## Danio rerio akr1b1.2 – aldose reductase [Q1JPZ2]

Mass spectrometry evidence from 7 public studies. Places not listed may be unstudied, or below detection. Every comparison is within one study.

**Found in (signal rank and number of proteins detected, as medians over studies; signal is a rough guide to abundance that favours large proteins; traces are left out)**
- sperm  no. 130 of 4700 (1 study)
- testis  no. 79 of 1100 (1 study)
- eye  no. 870 of 2700 (1 study)
- PAC2 cells  no. 1900 of 6400 (1 study)
- liver  no. 1800 of 5200 (1 study)
- larva  no. 2100 of 6000 (1 study)

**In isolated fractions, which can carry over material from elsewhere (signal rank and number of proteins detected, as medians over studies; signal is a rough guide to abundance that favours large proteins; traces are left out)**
- skeletal muscle, mitochondria  no. 270 of 1100 (1 study)

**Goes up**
- zebrafish PAC2 embryonic cell line cultured cells | day 14 (stationary phase) vs day 8 (exponential phase) | 1.7-fold (n=4)
- zebrafish PAC2 embryonic cell line cultured cells | day 28 (late stationary phase) vs day 4 (early exponential phase) | 1.5-fold (n=3)
- zebrafish PAC2 embryonic cell line cultured cells | day 18 (early stationary phase) vs day 7 (mid-exponential phase) | 1.6-fold (n=3)